Protein disulfide-isomerase, putative (PF3D7_1127500), Plasmodium falciparum

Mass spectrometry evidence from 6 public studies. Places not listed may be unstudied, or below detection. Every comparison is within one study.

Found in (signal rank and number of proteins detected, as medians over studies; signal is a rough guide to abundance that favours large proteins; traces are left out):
- cultured cells (Plasmodium falciparum with Homo sapiens); no. 940 of 2500 (1 study)
- stage V gametocytes; no. 930 of 2300 (1 study)
- gametocytes; no. 1300 of 4300 (1 study)
- cultured cells; no. 1600 of 3800 (2 studies, 1400 to 1900)
- asexual blood stage (Plasmodium falciparum with Homo sapiens); no. 3700 of 5900 (1 study)

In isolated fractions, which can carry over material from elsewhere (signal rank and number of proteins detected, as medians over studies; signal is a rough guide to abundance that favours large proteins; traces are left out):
- gametocytes, 35-45% sucrose fraction; no. 260 of 1700 (1 study)
- gametocytes, 45-60% sucrose fraction; no. 290 of 1700 (1 study)